# ALDR – Aldose reductase in Salmo salar

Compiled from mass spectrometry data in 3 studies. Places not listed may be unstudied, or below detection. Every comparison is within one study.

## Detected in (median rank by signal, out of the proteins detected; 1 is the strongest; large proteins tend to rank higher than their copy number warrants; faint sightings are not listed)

pituitary gland	no. 240 of 9400 (1 study)
skin mucus	no. 96 of 860 (1 study)
foodcrust	no. 48 of 190 (1 study)
medulla oblongata	no. 440 of 9100 (1 study)
telencephalon	no. 690 of 9700 (1 study)
optic tectum	no. 740 of 9400 (1 study)
cerebellum	no. 780 of 9300 (1 study)